Glycine max LOC100799747, Pyruvate kinase

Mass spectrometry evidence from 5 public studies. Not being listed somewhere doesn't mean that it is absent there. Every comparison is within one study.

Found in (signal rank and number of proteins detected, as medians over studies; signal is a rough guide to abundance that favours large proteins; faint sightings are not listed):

• alternative protein food: no. 900 of 4300 (1 study)
• root: no. 1000 of 5500 (1 study)
• seed: no. 830 of 3500 (1 study)
• radicle: no. 1000 of 3100 (1 study)
• leaf: no. 3000 of 7200 (1 study)